CKMT1A Creatine kinase U-type, mitochondrial in Homo sapiens [P12532] (entries 1 to 255 of 766)

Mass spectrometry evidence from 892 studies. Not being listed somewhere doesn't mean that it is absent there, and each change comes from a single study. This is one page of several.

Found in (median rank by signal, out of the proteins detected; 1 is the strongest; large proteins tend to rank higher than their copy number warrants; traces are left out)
- CA1 region of hippocampus  rank 26 of 5300 (1 study)
- entorhinal cortex  rank 28 of 4800 (1 study)
- perirhinal cortex  rank 39 of 4900 (1 study)
- dentate gyrus  rank 42 of 4900 (1 study)
- colon goblet cells  rank 51 of 6800 (1 study)
- cerebellum  rank 43 of 3700 (5 studies, 30 to 140)
- transplanted colon organoids  rank 49 of 4700 (1 study)
- Merkel cell carcinoma xenograft tumor (Homo sapiens with Mus musculus)  rank 77 of 11000 (1 study)
- middle temporal gyrus  rank 52 of 3200 (1 study)
- temporal cortex  rank 66 of 4800 (2 studies, 61 to 70)
- jejunal mucosa  rank 76 of 6400 (1 study)
- sensorimotor cortex  rank 56 of 3200 (1 study)
- frontal cortex  rank 60 of 3500 (6 studies, 53 to 250)
- amygdala  rank 43 of 1700 (1 study)
- cerebral cortex  rank 94 of 5500 (5 studies, 83 to 370)
- SW1463 cells  rank 120 of 8600 (1 study)
- premotor cortex  rank 82 of 3700 (1 study)
- hippocampus  rank 90 of 4100 (4 studies, 32 to 100)
- 22Rv1 cells  rank 110 of 5100 (8 studies, middle half 84 to 190)
- jejunal enterocytes  rank 140 of 6200 (1 study)
- jejunal enteroids  rank 140 of 6700 (1 study)
- intestinal organoid monolayers (Homo sapiens with microbial community)  rank 140 of 6300 (1 study)
- BT-20 cells  rank 150 of 6000 (2 studies, 130 to 160)
- cerebellar cortex  rank 74 of 1500 (1 study)
- patient-derived tumoroids  rank 160 of 6600 (1 study)
- small intestine epithelium  rank 58 of 890 (1 study)
- colorectal adenoma  rank 150 of 5200 (2 studies, 53 to 240)
- brain parenchyma  rank 50 of 570 (1 study)
- prostate cancer cells  rank 180 of 7100 (3 studies, 140 to 910)
- LNCaP cells  rank 150 of 5000 (8 studies, middle half 80 to 250)
- brainstem  rank 140 of 4000 (1 study)
- TT cells  rank 190 of 8100 (1 study)
- prostate tumor orthograft (Homo sapiens with Mus musculus)  rank 120 of 3000 (1 study)
- brain  rank 150 of 4300 (6 studies, 77 to 410)
- alveolar type 2 epithelial cells  rank 120 of 2600 (1 study)
- temporal lobe  rank 150 of 3800 (1 study)
- T47D cells  rank 160 of 4300 (8 studies, middle half 130 to 270)
- skin organoid epidermis  rank 210 of 7100 (1 study)
- organotypic epidermis  rank 210 of 6700 (1 study)
- stratum corneum  rank 160 of 3500 (1 study)
- substantia nigra  rank 160 of 3200 (4 studies, 66 to 250)
- esophageal epithelium  rank 140 of 2500 (1 study)
- VCaP cells  rank 220 of 6300 (2 studies, 120 to 330)
- OE19 cells  rank 160 of 3200 (1 study)
- enteroids  rank 230 of 6300 (1 study)
- Purkinje cells  rank 170 of 3400 (1 study)
- pancreatic neuroendocrine neoplasm  rank 250 of 7000 (1 study)
- prefrontal cortex  rank 120 of 1600 (3 studies, 110 to 130)
- bronchial epithelial cells (Homo sapiens with Severe acute respiratory syndrome-related coronavirus)  rank 230 of 5400 (1 study)
- chorionic villi  rank 110 of 1100 (2 studies, 84 to 130)
- ileal surface epithelium  rank 100 of 1100 (1 study)
- alveoli  rank 120 of 1400 (1 study)
- N/TERT-1 keratinocytes  rank 270 of 6900 (1 study)
- bronchial epithelial cells (Homo sapiens with Severe acute respiratory syndrome coronavirus 2)  rank 240 of 5400 (1 study)
- pancreatic β-like cell spheroids  rank 160 of 2400 (1 study)
- occipital cortex  rank 210 of 3800 (1 study)
- limbal epithelial stem cells  rank 230 of 4100 (1 study)
- brain capillary  rank 71 of 390 (1 study)
- D283 Med cells  rank 350 of 9600 (1 study)
- LNCaP AI cells  rank 300 of 6700 (1 study)
- motor cortex  rank 200 of 3000 (1 study)
- dorsolateral prefrontal cortex  rank 200 of 2800 (1 study)
- rectal cancer  rank 230 of 4000 (1 study)
- retina  rank 240 of 4100 (2 studies, 100 to 380)
- colon  rank 250 of 4300 (7 studies, 190 to 1300)
- ileum  rank 220 of 3500 (1 study)
- epidermal keratinocytes  rank 200 of 2900 (3 studies, 100 to 210)
- epidermis of skin equivalent  rank 240 of 3700 (1 study)
- Huh7 xenograft tumor (Homo sapiens with Mus musculus)  rank 270 of 4400 (1 study)
- colon mucosa  rank 250 of 3700 (4 studies, 160 to 540)
- SK-BR-3 cells  rank 310 of 5600 (3 studies, 68 to 540)
- bronchial epithelial cells  rank 260 of 3600 (2 studies, 230 to 280)
- HD-MB03 cells  rank 290 of 4300 (2 studies, 220 to 360)
- meninges  rank 220 of 2400 (1 study)
- urothelial cells  rank 380 of 7500 (1 study)
- urothelial cells (Homo sapiens with BK polyomavirus)  rank 380 of 7500 (1 study)
- intestinal epithelial cell monolayers  rank 330 of 5500 (1 study)
- colorectal tumor  rank 290 of 4000 (5 studies, 260 to 440)
- endometrium  rank 280 of 4000 (1 study)
- parietal cortex  rank 280 of 3700 (1 study)
- KM12SM cells  rank 380 of 6700 (1 study)
- NUGC-4 cells  rank 230 of 2300 (1 study)
- BE(2)-C cells  rank 350 of 5400 (2 studies, 300 to 400)
- MKL-1 cells (Homo sapiens with Merkel cell polyomavirus)  rank 300 of 3900 (1 study)
- Flp-In T-REx 293 cells  rank 440 of 8300 (1 study)
- MKN cells  rank 230 of 2200 (1 study)
- HaCaT cells (Homo sapiens with Human alphaherpesvirus 1)  rank 370 of 5800 (1 study)
- CuFi-5 cells  rank 300 of 3700 (1 study)
- HaCaT cells  rank 240 of 2300 (10 studies, middle half 190 to 300)
- olfactory bulb  rank 280 of 3000 (2 studies, 190 to 370)
- SK-N-BE(2)-C cells  rank 350 of 4700 (1 study)
- liver metastasis  rank 440 of 7000 (1 study)
- OKF6/TERT1 cells  rank 340 of 4100 (1 study)
- NUGC cells  rank 260 of 2200 (1 study)
- medulla oblongata  rank 290 of 2900 (1 study)
- pheochromocytoma cells  rank 320 of 3600 (1 study)
- HBEC3-KT cells  rank 370 of 4600 (1 study)
- white matter  rank 250 of 2000 (6 studies, 110 to 460)
- MDA-MB-415 cells  rank 350 of 4000 (1 study)
- N/TERT keratinocytes  rank 380 of 4700 (1 study)
- IMR-32 cells  rank 320 of 3200 (1 study)
- placental villi (Homo sapiens with Zika virus)  rank 320 of 3200 (1 study)
- HGEK-16 gingival keratinocytes  rank 310 of 3100 (1 study)
- thyroid  rank 270 of 2200 (1 study)
- HGEK-16 gingival keratinocytes (Homo sapiens with Aggregatibacter actinomycetemcomitans)  rank 330 of 3300 (1 study)
- placental villi  rank 330 of 3200 (1 study)
- HGEK-16 gingival keratinocytes (Homo sapiens with Aggregatibacter aphrophilus)  rank 330 of 3300 (1 study)
- keratinocytes  rank 370 of 4000 (5 studies, 310 to 2000)
- gastric cancer cell lines  rank 520 of 7500 (1 study)
- HCC1937 cells  rank 380 of 4100 (1 study)
- MCF10A cells  rank 400 of 4500 (10 studies, middle half 300 to 580)
- A2780 cells  rank 470 of 6100 (4 studies, 330 to 620)
- HGEK-16 gingival keratinocytes (Homo sapiens with Aggregatibacter aphrophilus with Aggregatibacter actinomycetemcomitans)  rank 350 of 3300 (1 study)
- PeTa cells  rank 370 of 3700 (1 study)
- MKN45 cells  rank 300 of 2400 (1 study)
- esophagus  rank 320 of 2800 (6 studies, 190 to 370)
- MCF7-TR cells  rank 340 of 3100 (1 study)
- NBL-S cells  rank 380 of 3900 (1 study)
- terminal ileum  rank 240 of 1500 (1 study)
- duodenum  rank 230 of 1300 (2 studies, 220 to 240)
- BEAS-2B cells  rank 200 of 970 (1 study)
- pancreatic tumor epithelium  rank 360 of 3200 (1 study)
- COR-L24 cells  rank 590 of 8500 (1 study)
- epidermis  rank 240 of 1400 (4 studies, 140 to 420)
- stool  rank 120 of 370 (1 study)
- oral squamous cell carcinoma  rank 440 of 4600 (1 study)
- VM-Cub-1 cells  rank 320 of 2400 (1 study)
- KM12C cells  rank 550 of 6800 (1 study)
- SK-N-BE(2) cells  rank 540 of 6600 (2 studies, 510 to 570)
- intestine  rank 320 of 2400 (2 studies, 150 to 500)
- ascending colon  rank 320 of 2300 (1 study)
- LS1034 cells  rank 600 of 7900 (1 study)
- PLB-985 cells  rank 530 of 5900 (1 study)
- QH cells  rank 410 of 3500 (1 study)
- proximal colon  rank 280 of 1600 (1 study)
- feces (microbial community with Homo sapiens)  rank 160 of 500 (4 studies, 72 to 680)
- WaGa cells (Homo sapiens with Merkel cell polyomavirus)  rank 470 of 4200 (1 study)
- prostate tumor xenograft  rank 280 of 1500 (1 study)
- medulloblastoma tumor  rank 670 of 8300 (1 study)
- HEK293 Flp-In cells  rank 680 of 8400 (1 study)
- LS180 cells  rank 780 of 11000 (1 study)
- MFM223 and MDA-MB-231 cells  rank 630 of 6900 (1 study)
- anus  rank 380 of 2600 (1 study)
- Flp-In 293 cells  rank 670 of 7700 (1 study)
- HEK293T cells (Homo sapiens with Severe acute respiratory syndrome coronavirus 2)  rank 560 of 5200 (1 study)
- prostate cancer organoids  rank 650 of 7100 (1 study)
- iPSC-derived neurons  rank 640 of 6800 (6 studies, 170 to 850)
- hair shaft  rank 160 of 440 (2 studies, 150 to 170)
- NCI-H292 cells  rank 350 of 2000 (1 study)
- distal colon  rank 320 of 1600 (1 study)
- glioblastoma tumor  rank 450 of 3100 (1 study)
- HBLAK cells  rank 400 of 2400 (1 study)
- KM12 cells  rank 610 of 5500 (2 studies, 390 to 820)
- 293T cells  rank 600 of 5400 (2 studies, 300 to 900)
- HEK293T cells  rank 590 of 5200 (47 studies, middle half 380 to 910)
- hippocampal graft (Homo sapiens with Mus musculus)  rank 720 of 7600 (1 study)
- skin  rank 370 of 2000 (13 studies, middle half 280 to 480)
- bile duct  rank 440 of 2800 (2 studies, 320 to 550)
- skin dermal-epidermal junction  rank 260 of 920 (1 study)
- skin tumor  rank 690 of 6500 (1 study)
- H9 embryonic stem cells  rank 590 of 4600 (1 study)
- 92-1 cells  rank 480 of 2900 (1 study)
- SCaBER cells  rank 650 of 5400 (1 study)
- placenta  rank 350 of 1600 (3 studies, 150 to 570)
- colon submucosa/wall  rank 490 of 3000 (1 study)
- AsPC-1 cells  rank 560 of 4000 (3 studies, 330 to 640)
- colon organoids  rank 520 of 3300 (3 studies, 160 to 600)
- SK-N-BE(2) cells (Homo sapiens with Human alphaherpesvirus 3)  rank 680 of 5600 (1 study)
- OVCAR-3 cells  rank 780 of 7300 (3 studies, 760 to 2100)
- NIH:OVCAR-3 cells  rank 640 of 4900 (1 study)
- LS174T cells  rank 630 of 4700 (2 studies, 280 to 980)
- pluripotent stem cells  rank 700 of 5600 (1 study)
- GP2d cells  rank 730 of 6200 (1 study)
- intracellular in epithelial cells (Pseudomonas aeruginosa with Homo sapiens)  rank 610 of 4200 (1 study)
- oral squamous cell carcinoma tissue  rank 390 of 1700 (1 study)
- SNU-C5 cells (Homo sapiens with Escherichia coli)  rank 900 of 9100 (1 study)
- high-grade glioma  rank 570 of 3500 (2 studies, 290 to 840)
- nasal epithelium ALI culture (Homo sapiens with Severe acute respiratory syndrome coronavirus 2)  rank 630 of 4300 (1 study)
- breast tumor  rank 620 of 4100 (7 studies, 220 to 1600)
- PSN1 cells  rank 920 of 8900 (1 study)
- A549-ACE2 cells  rank 710 of 5100 (1 study)
- brown adipocytes  rank 550 of 3100 (1 study)
- T-REx-293 cells  rank 840 of 7100 (2 studies, 520 to 1200)
- A549-ACE2 cells (Homo sapiens with Severe acute respiratory syndrome coronavirus 2)  rank 720 of 5200 (1 study)
- SNU-C5 cells  rank 900 of 8000 (1 study)
- nasal epithelium ALI culture  rank 670 of 4300 (1 study)
- MCF-7 cells  rank 660 of 4200 (34 studies, middle half 420 to 1100)
- HEK293 cells  rank 760 of 5500 (52 studies, middle half 480 to 1000)
- trophectoderm-like cells  rank 970 of 8600 (1 study)
- SCC-25 cells  rank 600 of 3300 (1 study)
- vagina (microbial community with Homo sapiens)  rank 240 of 520 (1 study)
- 293T cells (Homo sapiens with Severe acute respiratory syndrome coronavirus 2)  rank 920 of 7600 (1 study)
- buccal epithelial cells  rank 220 of 440 (1 study)
- naive pluripotent stem cells  rank 700 of 4300 (1 study)
- pancreatic ductal adenocarcinoma cells  rank 410 of 1400 (1 study)
- air-liquid interface bronchial epithelial cultures (Homo sapiens with Rhinovirus C)  rank 470 of 1900 (1 study)
- LNCaP-abl cells  rank 470 of 1900 (1 study)
- iPSC-derived cardiomyocyte differentiation culture  rank 720 of 4400 (1 study)
- feces  rank 270 of 610 (1 study)
- induced pluripotent stem cells  rank 920 of 7000 (20 studies, middle half 750 to 1200)
- CaOV3 cells  rank 790 of 5000 (1 study)
- DAOY cells  rank 860 of 5900 (2 studies, 310 to 1400)
- MDA-MB-468 cells  rank 880 of 6200 (4 studies, 360 to 2000)
- mammary xenograft tumor (Homo sapiens with Mus musculus)  rank 1000 of 8100 (1 study)
- saliva (microbial community with Homo sapiens)  rank 380 of 1100 (1 study)
- HPDE cells  rank 570 of 2500 (1 study)
- AGS cells  rank 830 of 5300 (3 studies, 700 to 1300)
- metastatic pancreatic ductal adenocarcinoma tumor  rank 970 of 7000 (1 study)
- BT12 cells  rank 560 of 2400 (1 study)
- SU.86.86 cells  rank 1000 of 7900 (1 study)
- cultured breast cell line  rank 980 of 6900 (1 study)
- KCNR cells  rank 1100 of 8700 (1 study)
- cerebral organoids  rank 940 of 6500 (6 studies, 610 to 4100)
- epithelial cells  rank 640 of 2900 (1 study)
- head and neck squamous cell carcinoma tumor  rank 1200 of 9200 (1 study)
- LUHMES cells  rank 840 of 4700 (2 studies, 270 to 1400)
- SK-N-SH cells  rank 710 of 3300 (1 study)
- H292 cells  rank 510 of 1700 (1 study)
- cerebral arteries  rank 260 of 430 (1 study)
- cortical neurons  rank 580 of 2200 (1 study)
- stem cell-derived islets  rank 860 of 4700 (1 study)
- tumor interstitial fluid  rank 600 of 2200 (1 study)
- RERF-LC-KJ cells  rank 720 of 3300 (1 study)
- gingiva  rank 480 of 1400 (1 study)
- craniopharyngioma  rank 760 of 3600 (1 study)
- H4 neuroglioma cells  rank 750 of 3500 (1 study)
- medulloblastoma  rank 1100 of 7700 (2 studies, 650 to 1600)
- thoracic aorta  rank 1100 of 6800 (1 study)
- melanoma  rank 1000 of 6100 (2 studies, 590 to 1400)
- SH-SY5Y cells  rank 1100 of 7300 (14 studies, middle half 700 to 1900)
- colorectal cancer organoids  rank 880 of 4600 (4 studies, 150 to 1200)
- SW620 cells  rank 1100 of 6500 (5 studies, 600 to 2700)
- BT-474 cells  rank 1000 of 5800 (4 studies, 360 to 1600)
- NB1 cells  rank 1200 of 8300 (2 studies, 1100 to 1300)
- right atrial appendage  rank 830 of 3900 (1 study)
- trophoblast stem cells  rank 960 of 5200 (2 studies, 750 to 1200)
- embryonic stem cells  rank 1100 of 7100 (6 studies, 620 to 3500)
- SK-N-SH cells (Homo sapiens with Japanese encephalitis virus)  rank 760 of 3200 (1 study)
- midbrain organoids  rank 910 of 4400 (2 studies, 850 to 960)
- MAST109 cells  rank 1300 of 8700 (1 study)
- H460 cells  rank 1100 of 6500 (1 study)
- spinal cord  rank 390 of 820 (1 study)
- LGG275 astrocytoma cells  rank 1000 of 5300 (1 study)
- choroid plexus organoids  rank 1100 of 6300 (1 study)
- SK-N-SH cells (Homo sapiens with West Nile virus)  rank 800 of 3200 (1 study)
- PNT1A cells  rank 1000 of 5300 (1 study)
- HCT116 cells  rank 1000 of 5100 (30 studies, middle half 720 to 1700)
- SW48 cells  rank 830 of 3400 (1 study)
- tonsil  rank 860 of 3600 (2 studies, 280 to 1400)
- neuroblastoma cells  rank 740 of 2700 (2 studies, 560 to 930)
- stool microbiome (microbial community with Homo sapiens)  rank 380 of 720 (1 study)
- BxPC-3 cells  rank 840 of 3300 (3 studies, 810 to 840)
- inner foreskin  rank 350 of 580 (1 study)
- cortical organoids  rank 1000 of 4900 (4 studies, 560 to 2000)
- QBI-293 cells  rank 1200 of 7000 (1 study)